== KAT8 regulatory NSL complex subunit 1 like (KANSL1L) in Oryctolagus cuniculus ==

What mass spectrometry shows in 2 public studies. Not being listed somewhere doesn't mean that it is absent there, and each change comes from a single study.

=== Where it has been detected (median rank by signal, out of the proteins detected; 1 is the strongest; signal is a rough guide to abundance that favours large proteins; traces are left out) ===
• heart left ventricle  #140 of 4300 (1 study)
• liver  #95 of 1100 (1 study)
• liver (Oryctolagus cuniculus with Rabbit haemorrhagic disease virus)  #110 of 1200 (1 study)